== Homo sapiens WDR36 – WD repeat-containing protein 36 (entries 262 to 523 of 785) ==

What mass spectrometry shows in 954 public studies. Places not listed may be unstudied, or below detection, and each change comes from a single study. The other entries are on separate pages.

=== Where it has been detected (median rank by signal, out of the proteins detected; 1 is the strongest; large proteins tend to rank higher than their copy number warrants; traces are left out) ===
OPM-2 cells	#2100 of 8100 (1 study)
Huh7 xenograft tumor (Homo sapiens with Mus musculus)	#1600 of 4400 (1 study)
H1688 cells	#1100 of 2200 (1 study)
colon cancer cells	#1800 of 6100 (1 study)
NCI-H929 cells	#2200 of 8500 (1 study)
DU145 cells	#1900 of 6200 (2 studies, 1800 to 1900)
imBMEP-A cells	#1400 of 3500 (1 study)
HSC-6 cells	#1400 of 3200 (1 study)
Panc-1 cells	#1900 of 6600 (5 studies, 1200 to 2300)
Expi293F cells	#1400 of 3400 (1 study)
SEM cells	#2200 of 8100 (1 study)
HaCaT cells	#2000 of 7100 (4 studies, 1400 to 2700)
MV4-11 cells	#1900 of 6300 (6 studies, 1300 to 3200)
iPSC-derived cardiomyocyte differentiation culture	#1600 of 4400 (1 study)
LN-229 cells	#1300 of 2900 (1 study)
A549 cells	#1900 of 6400 (24 studies, middle half 1500 to 2300)
peripheral blood AML blasts	#1800 of 5500 (1 study)
HT-29 cells	#2100 of 7100 (6 studies, 1100 to 2800)
memory T cells	#1800 of 5500 (1 study)
fibroblasts (Homo sapiens with human cytomegalovirus)	#2000 of 6600 (1 study)
SW480 and SW620 cells	#1500 of 3700 (1 study)
osteoblasts	#2100 of 7100 (1 study)
lentoid bodies	#2300 of 8700 (1 study)
MUTZ-3 cells	#1600 of 4200 (1 study)
NCI-H1975 cells	#1800 of 5500 (2 studies, 1400 to 2300)
pancreatic duct-like organoids	#1700 of 5000 (2 studies, 750 to 2700)
COR-L24 cells	#2300 of 8500 (1 study)
BLM cells	#2200 of 7700 (1 study)
AML cells	#1900 of 5800 (4 studies, 800 to 2600)
HSMM-C3 cells	#1600 of 4100 (1 study)
iPSC-derived neuronal cells	#2200 of 7600 (1 study)
triple-negative breast cancer cells	#1200 of 2300 (1 study)
lymphoma cell lines	#2400 of 9100 (1 study)
BPH1 cells	#1000 of 1600 (1 study)
LNCaP-abl cells	#1100 of 1900 (1 study)
MFM223 and MDA-MB-231 cells	#2100 of 6900 (1 study)
colon organoids	#2200 of 7500 (1 study)
CD8+ T cells	#1300 of 2600 (1 study)
WPMY-1 cells	#1400 of 3100 (1 study)
NB1 cells	#2300 of 8300 (2 studies, 2100 to 2500)
ERα-CALUX cells	#1700 of 4700 (1 study)
glioblastoma cells	#2000 of 6400 (5 studies, 1400 to 6800)
ACH-3P cells	#1300 of 2600 (1 study)
monocyte-derived macrophages	#2000 of 6200 (2 studies, 1500 to 2600)
mesenchymal stem cells	#2100 of 6900 (2 studies, 2000 to 2300)
BJ-5ta cells	#2100 of 6400 (1 study)
VCaP cells	#2100 of 6300 (2 studies, 1100 to 3000)
OVCAR-8 cells	#2100 of 6300 (2 studies, 1900 to 2300)
SiHa cells (Homo sapiens with Human papillomavirus type 16)	#1600 of 3900 (1 study)
kidney tubular epithelial cells	#2500 of 9200 (1 study)
brain endothelial cells	#2400 of 8500 (1 study)
HepAD38 cells	#1700 of 4400 (1 study)
coronary artery endothelial cells	#1800 of 4800 (1 study)
activated CD4+ T cells	#1500 of 3400 (1 study)
BT-549 cells	#2000 of 5900 (4 studies, 1600 to 2500)
KARPAS-45 cells	#1500 of 3400 (1 study)
ACHN cells	#1500 of 3400 (1 study)
NLF cells	#1600 of 3600 (1 study)
H9 embryonic stem cells	#1800 of 4600 (1 study)
AGS cells	#1900 of 5300 (3 studies, 1700 to 2600)
VL-17A cells	#2100 of 6100 (1 study)
choroid plexus organoids	#2100 of 6300 (1 study)
MCF-7 cells	#2100 of 6400 (20 studies, middle half 1400 to 2500)
pericytes	#2200 of 6500 (1 study)
U251 cells	#2200 of 6600 (2 studies)
SCC-25 cells	#1500 of 3300 (1 study)
peripheral blood leukocytes	#1700 of 4100 (1 study)
C-28/I2 cells	#1700 of 3800 (1 study)
PEER cells	#1600 of 3400 (1 study)
hepatic stellate cells	#2200 of 6400 (1 study)
iPSC-derived neural cells	#2500 of 8300 (1 study)
HFFF-TERT fibroblasts (Homo sapiens with human cytomegalovirus)	#2100 of 5800 (1 study)
MM.1S cells	#2100 of 5600 (8 studies, middle half 1500 to 2300)
MNT-1 cells	#2100 of 5800 (2 studies, 1700 to 2500)
RPE1 cells	#1900 of 4600 (3 studies, 1400 to 2300)
TT cells	#2500 of 8100 (1 study)
SUIT-2.028 cells	#1200 of 1700 (1 study)
induced regulatory T cells	#1700 of 3500 (1 study)
AsPC-1 cells	#2100 of 5300 (2 studies, 1700 to 2400)
C1R cells	#1300 of 2200 (1 study)
brain microvascular endothelial cells	#2000 of 4900 (5 studies, 1600 to 2300)
UPMM3 cells	#1600 of 3200 (1 study)
Ewing sarcoma xenograft tumors (Homo sapiens with Mus musculus)	#2100 of 5600 (1 study)
Caki-2 cells	#1600 of 3300 (1 study)
HFFF-TERT fibroblasts (Homo sapiens with Human betaherpesvirus 5)	#2400 of 7000 (2 studies, 2000 to 2800)
Caco-2 cells	#2200 of 6000 (4 studies, 1300 to 3600)
glioblastoma stem cells	#1600 of 2900 (2 studies, 1300 to 1800)
dermal microvascular endothelial cells	#2400 of 6700 (2 studies, 2000 to 2700)
pancreatic islets	#2200 of 5800 (2 studies, 2100 to 2300)
T47D cells	#2100 of 5200 (6 studies, 640 to 3000)
ALL-SIL cells	#1700 of 3300 (1 study)
keratinocytes	#1900 of 4100 (4 studies, 1500 to 2000)
skin fibroblasts	#2200 of 5700 (3 studies, 1800 to 4200)
pericytes (Homo sapiens with Human immunodeficiency virus 1 with Severe acute respiratory syndrome coronavirus 2)	#2400 of 6500 (1 study)
OKF6/TERT1 cells	#1900 of 4100 (1 study)
OMM2.5 cells	#1700 of 3400 (1 study)
BT-474 cells	#2200 of 5600 (3 studies, 950 to 2700)
CD34+ bone marrow cells	#1900 of 4100 (1 study)
AC16 cells	#2400 of 6500 (2 studies, 1700 to 3000)
mobilized peripheral blood CD34+ cells	#2700 of 8300 (1 study)
HEL cells	#2200 of 5500 (1 study)
aortic endothelial cells	#2800 of 8600 (1 study)
UPMD2 cells	#1700 of 3200 (1 study)
SaOS-2 cells	#2200 of 5400 (2 studies, 1200 to 3100)
cancer-associated fibroblasts	#2400 of 6700 (2 studies, 2100 to 2800)
KM12L4a cells	#2200 of 5600 (1 study)
pericytes (Homo sapiens with Severe acute respiratory syndrome coronavirus 2)	#2400 of 6500 (1 study)
SK-BR-3 cells	#2200 of 5600 (3 studies, 450 to 3600)
MKL-1 cells (Homo sapiens with Merkel cell polyomavirus)	#1900 of 3900 (1 study)
BxPC-3 cells	#1700 of 3400 (2 studies, 1700 to 1800)
iPSC-derived astrocytes (Homo sapiens with JC polyomavirus)	#2600 of 7600 (1 study)
LM3 cells	#2200 of 5300 (1 study)
low-grade serous ovarian carcinoma cell lines	#2200 of 5500 (1 study)
synovial membrane	#2500 of 7000 (1 study)
MD55A3 cells	#2600 of 7700 (1 study)
kidney endothelial cells	#2800 of 8500 (1 study)
MOLT-4 cells	#2300 of 5600 (2 studies, 1400 to 3200)
CD4+ CAR-T cells	#2200 of 5100 (1 study)
JHOC-5 cells	#2500 of 6900 (2 studies, 2300 to 2700)
enteroids	#2400 of 6300 (1 study)
HPB-ALL cells	#1700 of 3200 (1 study)
HFFF2 cells (Homo sapiens with Human betaherpesvirus 5)	#2500 of 6800 (1 study)
lung endothelial cells	#2800 of 8500 (1 study)
Caki-1 cells	#1800 of 3400 (1 study)
NT2-D1 cells	#2200 of 4800 (1 study)
NCI-H838 cells	#1700 of 3100 (1 study)
blastocyst	#2400 of 5800 (1 study)
hematopoietic stem cells	#1800 of 3500 (1 study)
nasal mucosa	#2000 of 4000 (1 study)
SUIT-2 cells	#1400 of 2100 (1 study)
DKFZ-BT40 cells	#2400 of 5600 (1 study)
HUVEC-CS cells	#2400 of 5900 (1 study)
THP-1 macrophages	#2300 of 5500 (5 studies, 1500 to 3300)
breast tumor	#2100 of 4400 (2 studies, 1700 to 2500)
T cells	#2000 of 4200 (6 studies, 1000 to 3500)
BT12 cells	#1500 of 2400 (1 study)
dermal fibroblasts	#2400 of 5800 (4 studies, 2000 to 2900)
CD8+ CAR-T cells	#2500 of 6400 (1 study)
H1975 cells	#1700 of 3000 (1 study)
leukemic stem/progenitor cells	#2800 of 7800 (1 study)
fibroblasts (Homo sapiens with Murine respirovirus)	#2700 of 7300 (1 study)
Huh1 cells	#2400 of 5900 (2 studies, 1900 to 2900)
KMS-34 cells	#2200 of 4700 (1 study)
HUVEC	#2600 of 6500 (5 studies, 1200 to 2900)
iPSC-derived microglia	#2600 of 6700 (2 studies, 2000 to 3200)
SK-N-SH cells (Homo sapiens with Japanese encephalitis virus)	#1800 of 3200 (1 study)
HCT-15 cells	#2500 of 5900 (2 studies, 2100 to 2900)
trophectoderm stem cells	#1800 of 3000 (1 study)
brainstem organoids	#1800 of 3000 (1 study)
iPSC-derived myoblasts	#2400 of 5700 (1 study)
SK-N-SH cells	#1900 of 3300 (1 study)
NCI-H2030 cells	#2400 of 5600 (2 studies, 2100 to 2700)
neural progenitor cells	#2600 of 6500 (4 studies, 1300 to 2900)
HPDE cells	#1600 of 2500 (1 study)
CaOV3 cells	#2300 of 5000 (1 study)
A549-hACE2 cells	#2700 of 6700 (1 study)
A431/CCKBR cells	#1900 of 3500 (1 study)
induced neurons	#2800 of 7600 (3 studies, 1500 to 3900)
PL45 cells	#1600 of 2500 (1 study)
2102Ep cells	#1800 of 3200 (1 study)
SK-OV-3 cells	#2300 of 4900 (2 studies, 2100 to 2400)
jejunal enteroids	#2700 of 6700 (1 study)
iPSC-derived macrophages	#3100 of 9100 (1 study)
A549-hACE2 cells (Homo sapiens with Severe acute respiratory syndrome coronavirus 2)	#2700 of 6700 (1 study)
HSB-2 cells	#1900 of 3300 (1 study)
ECRF24 cells	#1900 of 3300 (1 study)
SeAx cells	#2000 of 3500 (1 study)
NBL-S cells	#2100 of 3900 (1 study)
A1847 cells	#2200 of 4400 (1 study)
NCH82 cells	#1700 of 2600 (1 study)
SK-N-SH cells (Homo sapiens with West Nile virus)	#1900 of 3200 (1 study)
fibroblasts	#2700 of 6800 (5 studies, 1600 to 3300)
RMG-1 cells	#1700 of 2500 (1 study)
breast cell lines	#1600 of 2300 (1 study)
peripheral blood mononuclear cells	#2600 of 5900 (3 studies, 1400 to 2600)
exocrine pancreas	#2600 of 5800 (2 studies, 1700 to 3400)
Merkel cell carcinoma xenograft tumor (Homo sapiens with Mus musculus)	#3500 of 11000 (1 study)
pancreas	#2500 of 5400 (2 studies, 2300 to 2700)
RPTEC/TERT1 cells	#2100 of 4000 (1 study)
neural stem cells	#3100 of 8400 (2 studies, 2400 to 3800)
bone marrow plasma cells	#2400 of 4900 (2 studies, 2200 to 2600)
MRC-5 cells	#2000 of 3500 (1 study)
HLE-B3 cells	#2300 of 4600 (1 study)
KGN cells	#2200 of 4100 (1 study)
NCI-H1650 cells	#2000 of 3300 (1 study)
HFF-1 cells	#2500 of 5400 (3 studies, 1700 to 3400)
trophoblast stem cells	#2500 of 5200 (2 studies, 1900 to 3100)
heart left ventricle	#2600 of 5500 (1 study)
AMO-1 cells	#2500 of 5300 (1 study)
hepatocytes	#2500 of 5200 (2 studies, 2400 to 2700)
OVSAHO cells	#2500 of 5000 (1 study)
liver endothelial cells	#3200 of 8400 (1 study)
mammary xenograft tumor (Homo sapiens with Mus musculus)	#3200 of 8100 (1 study)
luminal progenitor cells	#2700 of 5800 (1 study)
cardiac endothelial cells	#3200 of 8400 (1 study)
pancreatic tumor	#3100 of 7600 (1 study)
A549 cells (Homo sapiens with Severe acute respiratory syndrome coronavirus 2)	#2300 of 4100 (4 studies, 1300 to 3100)
SK-N-SH cells (Homo sapiens with Severe acute respiratory syndrome coronavirus 2)	#2400 of 4600 (1 study)
iPSC-derived podocytes	#2100 of 3400 (1 study)
DKFZ-BT66 cells	#2700 of 5700 (1 study)
OCI cells	#1900 of 2900 (1 study)
valve interstitial cells	#3100 of 7600 (1 study)
limbal epithelial stem cells	#2300 of 4100 (1 study)
lung adenocarcinoma cells	#3000 of 7100 (2 studies, 670 to 5400)
KM12SM cells	#2900 of 6700 (1 study)
lung microvascular endothelial cells	#2400 of 4600 (1 study)
HEK293T cells (Homo sapiens with Severe acute respiratory syndrome coronavirus 2)	#2600 of 5200 (1 study)
Ishikawa cells	#2700 of 5400 (2 studies, 2500 to 2800)
DAOY cells	#3100 of 7000 (1 study)
cultured adipocytes	#2800 of 6000 (1 study)
medulloblastoma	#3200 of 7700 (2 studies, 2600 to 3800)
H226 cells	#2100 of 3100 (1 study)
adipocytes	#2000 of 3000 (1 study)
placenta barrier model	#3100 of 7000 (1 study)
Purkinje cells	#2200 of 3400 (1 study)
ovarian tumor	#3200 of 7300 (3 studies, 2300 to 3500)
bladder cancer cell lines	#2600 of 4900 (1 study)
kidney organoids	#2400 of 4200 (1 study)
iPSC-derived cardiomyocytes	#3000 of 6400 (4 studies, 1600 to 3800)
skin organoid epidermis	#3100 of 7100 (1 study)
blood outgrowth endothelial cells	#3400 of 8300 (1 study)
testis	#2800 of 5700 (1 study)
embryoid bodies	#3200 of 7200 (1 study)
SNU-387 cells	#3000 of 6300 (2 studies, 2400 to 3600)
CHME3 cells	#2300 of 3800 (1 study)
intracellular in epithelial cells (Pseudomonas aeruginosa with Homo sapiens)	#2500 of 4200 (1 study)
colorectal tumor	#3400 of 8000 (2 studies, 2600 to 4200)
astrocytes (Homo sapiens with Human immunodeficiency virus 1 with Severe acute respiratory syndrome coronavirus 2)	#2900 of 5600 (1 study)
EBC-1 cells	#3200 of 7100 (1 study)
endothelial colony forming cells	#3500 of 8300 (1 study)
liver spheroids	#3000 of 5900 (1 study)
regulatory T cells	#2200 of 3100 (1 study)
lung	#3200 of 6700 (2 studies, 2800 to 3600)
astrocytes	#3000 of 5600 (1 study)
esophagus	#3000 of 5900 (2 studies, 2800 to 3300)
AC16 cells (Homo sapiens with Severe acute respiratory syndrome coronavirus 2)	#2600 of 4400 (1 study)
brain	#3200 of 6300 (1 study)
astrocytes (Homo sapiens with Severe acute respiratory syndrome coronavirus 2)	#3000 of 5600 (1 study)
iPSC-derived astrocytes	#3300 of 6800 (4 studies, 3000 to 3600)
granulosa cells	#2900 of 5200 (2 studies, 2700 to 3000)
skin-derived mast cells	#2500 of 4100 (1 study)
GSC456 glioblastoma stem cells	#3400 of 7000 (1 study)
chronic lymphocytic leukemia cells	#2600 of 4000 (2 studies, 2500 to 2600)
A549-ACE2 cells (Homo sapiens with Severe acute respiratory syndrome-related coronavirus)	#3100 of 5700 (1 study)
OECM-1 cells	#3400 of 6700 (1 study)
foreskin fibroblasts	#3500 of 7200 (1 study)
LGG275 astrocytoma cells	#3000 of 5300 (1 study)
ovarian carcinoma	#2700 of 4400 (1 study)
skin	#2800 of 4700 (3 studies, 1800 to 3300)
KM12C cells	#3400 of 6800 (1 study)
medulloblastoma tumor	#3800 of 8300 (1 study)
IMR-90 cells	#3700 of 7500 (1 study)
HEK293A cells	#2800 of 4400 (1 study)
melanoma	#3600 of 7400 (2 studies, 3500 to 3800)
HFFF2 cells	#3500 of 6700 (1 study)
WaGa cells (Homo sapiens with Merkel cell polyomavirus)	#2700 of 4000 (1 study)
pancreatic neuroendocrine neoplasm	#3600 of 7000 (1 study)
BT40 cells	#2900 of 4600 (1 study)
lung tumor	#3100 of 5300 (2 studies, 2100 to 4200)
colorectal adenoma	#3100 of 5200 (2 studies, 3100 to 3200)
metastatic pancreatic ductal adenocarcinoma tumor	#3600 of 7000 (1 study)
gingival fibroblasts (Homo sapiens with Human alphaherpesvirus 1)	#3100 of 5200 (1 study)